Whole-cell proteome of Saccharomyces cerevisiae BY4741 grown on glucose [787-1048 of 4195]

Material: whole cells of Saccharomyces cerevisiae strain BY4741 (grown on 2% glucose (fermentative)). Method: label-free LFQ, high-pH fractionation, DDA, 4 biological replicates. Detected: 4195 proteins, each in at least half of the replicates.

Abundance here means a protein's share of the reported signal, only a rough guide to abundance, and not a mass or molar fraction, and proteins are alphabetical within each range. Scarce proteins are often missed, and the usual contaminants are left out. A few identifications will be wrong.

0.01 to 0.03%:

| gene | description |
| --- | --- |
| ADE4 | Amidophosphoribosyltransferase |
| AIM17 | Probable oxidoreductase AIM17 |
| AIM24 | Altered inheritance of mitochondria protein 24, mitochondrial |
| AIM7 | Protein AIM7 |
| ALD2 | Aldehyde dehydrogenase [NAD(P)+] 1 |
| APD1 | Actin patches distal protein 1 |
| ARC18 | Actin-related protein 2/3 complex subunit 3 |
| ARC40 | Actin-related protein 2/3 complex subunit 1 |
| ARG5,6 | Protein ARG5,6, mitochondrial |
| ASP1 | L-asparaginase 1 |
| ATP18 | ATP synthase subunit J, mitochondrial |
| ATP19 | ATP synthase subunit K, mitochondrial |
| ATP20 | ATP synthase subunit g, mitochondrial |
| ATX1 | Copper chaperone ATX1 |
| BNA6 | Nicotinate-nucleotide pyrophosphorylase [carboxylating] |
| CAJ1 | Protein CAJ1 |
| CCT6 | T-complex protein 1 subunit zeta |
| CDC3 | Cell division control protein 3 |
| CDC42 | Cell division control protein 42 |
| CIR1 | Probable electron transfer flavoprotein subunit beta |
| CKA2 | Casein kinase II subunit alpha' |
| CKB1 | Casein kinase II subunit beta |
| CMD1 | Calmodulin |
| COQ5 | 2-methoxy-6-polyprenyl-1,4-benzoquinol methylase, mitochondrial |
| COS9 | Protein COS9 |
| COX13 | Cytochrome c oxidase subunit 13, mitochondrial |
| COX9 | Cytochrome c oxidase subunit 9, mitochondrial |
| CPS1 | Carboxypeptidase S |
| CRM1 | Exportin-1 |
| CSR1 | Phosphatidylinositol transfer protein CSR1 |
| CUB1 | Cu(2+) suppressing and bleomycin sensitive protein 1 |
| CYB2 | L-lactate dehydrogenase (cytochrome) |
| CYR1 | Adenylate cyclase |
| DAK2 | Dihydroxyacetone kinase 2 |
| DAP1 | Damage response protein 1 |
| DBP5 | ATP-dependent RNA helicase DBP5 |
| DDP1 | Diphosphoinositol polyphosphate phosphohydrolase DDP1 |
| DLD2 | D-2-hydroxyglutarate--pyruvate transhydrogenase DLD2 |
| DNM1 | Dynamin-related protein DNM1 |
| DOG2/DOG1 | 2-deoxyglucose-6-phosphate phosphatase 2 |
| DSK2 | Ubiquitin domain-containing protein DSK2 |
| DST1 | Transcription elongation factor S-II |
| DYS1 | Deoxyhypusine synthase |
| EAP1 | Protein EAP1 |
| EDE1 | EH domain-containing and endocytosis protein 1 |
| ELP2 | Elongator complex protein 2 |
| ENT2 | Epsin-2 |
| ENT3 | Epsin-3 |
| ERG12 | Mevalonate kinase |
| ERV25 | Endoplasmic reticulum vesicle protein 25 |
| ESF2 | Pre-rRNA-processing protein ESF2 |
| ESS1 | Peptidyl-prolyl cis-trans isomerase ESS1 |
| FES1 | Hsp70 nucleotide exchange factor FES1 |
| FKS1 | 1,3-beta-glucan synthase component FKS1 |
| FMP52 | Protein FMP52, mitochondrial |
| FOL2 | GTP cyclohydrolase 1 |
| FPR4 | FK506-binding protein 4 |
| FRA1 | Putative Xaa-Pro aminopeptidase FRA1 |
| GAS5 | 1,3-beta-glucanosyltransferase GAS5 |
| GCD7 | Translation initiation factor eIF2B subunit beta |
| GCN20 | Protein GCN20 |
| GCS1 | ADP-ribosylation factor GTPase-activating protein GCS1 |
| GDA1 | Guanosine-diphosphatase |
| GET4 | Golgi to ER traffic protein 4 |
| GGA2 | ADP-ribosylation factor-binding protein GGA2 |
| GIM3 | Prefoldin subunit 4 |
| GIM5 | Prefoldin subunit 5 |
| GLC8 | Protein GLC8 |
| GLO2 | Hydroxyacylglutathione hydrolase, cytoplasmic isozyme |
| GNA1 | Glucosamine 6-phosphate N-acetyltransferase |
| GPM2 | Phosphoglycerate mutase 2 |
| GRX4 | Monothiol glutaredoxin-4 |
| GSH2 | Glutathione synthetase GSH2 |
| GSY1 | Glycogen [starch] synthase isoform 1 |
| GTT1 | Glutathione S-transferase 1 |
| GUT2 | Glycerol-3-phosphate dehydrogenase, mitochondrial |
| HCH1 | Hsp90 co-chaperone HCH1 |
| HEM1 | 5-aminolevulinate synthase, mitochondrial |
| HIS5 | Histidinol-phosphate aminotransferase |
| HOG1 | Mitogen-activated protein kinase HOG1 |
| HUB1 | Ubiquitin-like modifier HUB1 |
| HXT3 | Low-affinity glucose transporter HXT3 |
| IDI1 | Isopentenyl-diphosphate delta-isomerase |
| IDP2 | Isocitrate dehydrogenase [NADP] cytoplasmic |
| IDP3 | Isocitrate dehydrogenase [NADP] |
| IGD1 | Inhibitor of glycogen debranching 1 |
| IKI3 | Elongator complex protein 1 |
| IRC24 | Benzil reductase ((S)-benzoin forming) IRC24 |
| IST2 | Increased sodium tolerance protein 2 |
| LCB1 | Serine palmitoyltransferase 1 |
| LSM1 | LSM1-LSM7 complex subunit LSM1 |
| LSM5 | LSM complex subunit LSM5 |
| LSM7 | LSM complex subunit LSM7 |
| LYS2 | L-2-aminoadipate reductase |
| MAM33 | Mitochondrial acidic protein MAM33 |
| MAP1 | Methionine aminopeptidase 1 |
| MAP2 | Methionine aminopeptidase 2 |
| MCA1 | Metacaspase-1 |
| MCK1 | Protein kinase MCK1 |
| MDY2 | Ubiquitin-like protein MDY2 |
| MEF1 | Elongation factor G, mitochondrial |
| MNN9 | Mannan polymerase complexes subunit MNN9 |
| MRI1 | Methylthioribose-1-phosphate isomerase |
| MRP20 | Large ribosomal subunit protein uL23m |
| MRT4 | Ribosome assembly factor MRT4 |
| MSS116 | ATP-dependent RNA helicase MSS116, mitochondrial |
| MTD1 | Methylenetetrahydrofolate dehydrogenase [NAD(+)] |
| MYO5 | Myosin-5 |
| NAS6 | Probable 26S proteasome regulatory subunit p28 |
| NAT1 | N-terminal acetyltransferase A complex subunit NAT1 |
| NCP1 | NADPH--cytochrome P450 reductase |
| NFS1 | Cysteine desulfurase, mitochondrial |
| NFU1 | NifU-like protein, mitochondrial |
| NSP1 | Nucleoporin NSP1 |
| NSR1 | Nuclear localization sequence-binding protein |
| NUM1 | Nuclear migration protein NUM1 |
| NVJ2 | Nucleus-vacuole junction protein 2 |
| ODC2 | Mitochondrial 2-oxodicarboxylate carrier 2 |
| OM14 | Mitochondrial outer membrane protein OM14 |
| ORM2 | Protein ORM2 |
| OSH7 | Oxysterol-binding protein homolog 7 |
| PAN1 | Actin cytoskeleton-regulatory complex protein PAN1 |
| PAR32 | Protein PAR32 |
| PCM1 | Phosphoacetylglucosamine mutase |
| PCT1 | Choline-phosphate cytidylyltransferase |
| PDR16 | Phosphatidylinositol transfer protein PDR16 |
| PET10 | Protein PET10 |
| PEX25 | Peroxisomal membrane protein PEX25 |
| PHO86 | Inorganic phosphate transporter PHO86 |
| PHO88 | SRP-independent targeting protein 3 |
| PIH1 | Protein interacting with Hsp90 1 |
| PIM1 | Lon protease homolog, mitochondrial |
| PLB1 | Lysophospholipase 1 |
| POL1 | DNA polymerase alpha catalytic subunit A |
| POS5 | NADH kinase POS5, mitochondrial |
| POT1 | 3-ketoacyl-CoA thiolase, peroxisomal |
| PPZ1 | Serine/threonine-protein phosphatase PP-Z1 |
| PRP22 | Pre-mRNA-splicing factor ATP-dependent RNA helicase PRP22 |
| PRS2 | Ribose-phosphate pyrophosphokinase 2 |
| PRS3 | Ribose-phosphate pyrophosphokinase 3 |
| PRS5 | Ribose-phosphate pyrophosphokinase 5 |
| PSE1 | Importin subunit beta-3 |
| PTC2 | Protein phosphatase 2C homolog 2 |
| PTC3 | Protein phosphatase 2C homolog 3 |
| RAD16 | DNA repair protein RAD16 |
| RAD17 | DNA damage checkpoint control protein RAD17 |
| RAD33 | DNA repair protein RAD33 |
| RBG1 | Ribosome-interacting GTPase 1 |
| RBK1 | Ribokinase |
| RDL2 | Thiosulfate sulfurtransferase RDL2, mitochondrial |
| REE1 | Regulation of enolase protein 1 |
| RFS1 | Protein RFS1 |
| RHO3 | GTP-binding protein RHO3 |
| RIB5 | Riboflavin synthase |
| RNA1 | Ran GTPase-activating protein 1 |
| RNQ1 | [PIN+] prion protein RNQ1 |
| RPA135 | DNA-directed RNA polymerase I subunit RPA135 |
| RPB2 | DNA-directed RNA polymerase II subunit RPB2 |
| RPB4 | DNA-directed RNA polymerase II subunit RPB4 |
| RPB5 | DNA-directed RNA polymerases I, II, and III subunit RPABC1 |
| RPE1 | Ribulose-phosphate 3-epimerase |
| RPG1 | Eukaryotic translation initiation factor 3 subunit A |
| RPL14A | Large ribosomal subunit protein eL14A |
| RPN12 | 26S proteasome regulatory subunit RPN12 |
| RPN3 | 26S proteasome regulatory subunit RPN3 |
| RPN6 | 26S proteasome regulatory subunit RPN6 |
| RPO26 | DNA-directed RNA polymerases I, II, and III subunit RPABC2 |
| RPT3 | 26S proteasome regulatory subunit 6B homolog |
| RPT6 | 26S proteasome regulatory subunit 8 homolog |
| RRP46 | Exosome complex component RRP46 |
| RSM19 | Small ribosomal subunit protein uS19m |
| SAC1 | Phosphatidylinositol-3-phosphatase SAC1 |
| SCD6 | Protein SCD6 |
| SCS2 | Vesicle-associated membrane protein-associated protein SCS2 |
| SCW4 | Probable family 17 glucosidase SCW4 |
| SDH7 | Succinate dehydrogenase assembly factor 3, mitochondrial |
| SDS22 | Protein phosphatase 1 regulatory subunit SDS22 |
| SDS24 | Protein SDS24 |
| SEC17 | Alpha-soluble NSF attachment protein |
| SEC18 | Vesicular-fusion protein SEC18 |
| SEC28 | Coatomer subunit epsilon |
| SEC65 | Signal recognition particle subunit SEC65 |
| SEM1 | 26S proteasome complex subunit SEM1 |
| SER3 | D-3-phosphoglycerate dehydrogenase 1 |
| SFT2 | Protein transport protein SFT2 |
| SKP1 | Suppressor of kinetochore protein 1 |
| SLA1 | Actin cytoskeleton-regulatory complex protein SLA1 |
| SLA2 | Protein SLA2 |
| SLC1 | 1-acyl-sn-glycerol-3-phosphate acyltransferase |
| SLT2 | Mitogen-activated protein kinase SLT2/MPK1 |
| SMD3 | Small nuclear ribonucleoprotein Sm D3 |
| SNF4 | 5'-AMP-activated protein kinase subunit gamma |
| SNF7 | Vacuolar-sorting protein SNF7 |
| SNZ1 | Pyridoxal 5'-phosphate synthase subunit SNZ1 |
| SOL1 | 6-phosphogluconolactonase-like protein 1 |
| SPN1 | Transcription factor SPN1 |
| SPT16 | FACT complex subunit SPT16 |
| SPT4 | Transcription elongation factor SPT4 |
| SPT5 | Transcription elongation factor SPT5 |
| SQT1 | Ribosome assembly protein SQT1 |
| SRX1 | Sulfiredoxin |
| STE24 | CAAX prenyl protease 1 |
| SUC2 | Invertase 2 |
| SVL3 | Styryl dye vacuolar localization protein 3 |
| TDA3 | Putative oxidoreductase TDA3 |
| TES1 | Peroxisomal acyl-coenzyme A thioester hydrolase 1 |
| TGL1 | Sterol esterase TGL1 |
| THI20 | Hydroxymethylpyrimidine/phosphomethylpyrimidine kinase THI20 |
| TIF34 | Eukaryotic translation initiation factor 3 subunit I |
| TIF35 | Eukaryotic translation initiation factor 3 subunit G |
| TIF4631 | Eukaryotic initiation factor 4F subunit p150 |
| TIM13 | Mitochondrial import inner membrane translocase subunit TIM13 |
| TIM50 | Mitochondrial import inner membrane translocase subunit TIM50 |
| TIM8 | Mitochondrial import inner membrane translocase subunit TIM8 |
| TMA108 | Protein TMA108 |
| TMA20 | Translation machinery-associated protein 20 |
| TOM20 | Mitochondrial import receptor subunit TOM20 |
| TPK1 | cAMP-dependent protein kinase type 1 |
| TPS3 | Trehalose synthase complex regulatory subunit TPS3 |
| TRX1 | Thioredoxin-1 |
| TUP1 | General transcriptional corepressor TUP1 |
| TWF1 | Twinfilin-1 |
| UBC13 | Ubiquitin-conjugating enzyme E2 13 |
| UBP15 | Ubiquitin carboxyl-terminal hydrolase 15 |
| UBP6 | Ubiquitin carboxyl-terminal hydrolase 6 |
| URA6 | Uridylate kinase |
| URA8 | CTP synthase 2 |
| URB1 | Nucleolar pre-ribosomal-associated protein 1 |
| URE2 | Transcriptional regulator URE2 |
| USO1 | Intracellular protein transport protein USO1 |
| UTH1 | Probable secreted beta-glucosidase UTH1 |
| VID27 | Vacuolar import and degradation protein 27 |
| VPS15 | Serine/threonine-protein kinase VPS15 |
| VPS29 | Vacuolar protein sorting-associated protein 29 |
| VPS30 | Vacuolar protein sorting-associated protein 30 |
| VTC3 | Vacuolar transporter chaperone 3 complex subunit 3 |
| VTC4 | Vacuolar transporter chaperone complex subunit 4 |
| WWM1 | WW domain-containing protein WWM1 |
| XPT1 | Xanthine phosphoribosyltransferase 1 |
| YAK1 | Dual specificity protein kinase YAK1 |
| YDL218W | Uncharacterized membrane protein YDL218W |
| YDR248C | Probable gluconokinase |
| YGL039W | Putative uncharacterized oxidoreductase YGL039W |
| YGR130C | Uncharacterized protein YGR130C |
| YGR201C | Putative elongation factor 1 gamma homolog |
| YGR210C | Uncharacterized GTP-binding protein YGR210C |
| YHI9 | Uncharacterized isomerase YHI9 |
| YHR112C | Uncharacterized trans-sulfuration enzyme YHR112C |
| YIL108W | Putative zinc metalloproteinase YIL108W |
| YIR035C | Uncharacterized oxidoreductase YIR035C |
| YKL033W-A | Probable pseudouridine-5'-phosphatase YKL033W-A |
| YKT6 | Synaptobrevin homolog YKT6 |
| YLR118C | Acyl-protein thioesterase 1 |
| YML079W | Uncharacterized protein YML079W |
| YMR027W | Damage-control phosphatase YMR027W |
| YMR074C | Uncharacterized protein YMR074C |
| YNR021W | UPF0674 endoplasmic reticulum membrane protein YNR021W |
| YPR010C-A | UPF0495 protein YPR010C-A |
| YPR148C | Uncharacterized protein YPR148C |
| YPT52 | GTP-binding protein YPT52 |
| YRB2 | Ran-specific GTPase-activating protein 2 |
| ZRC1 | Vacuolar zinc transporter ZRC1 |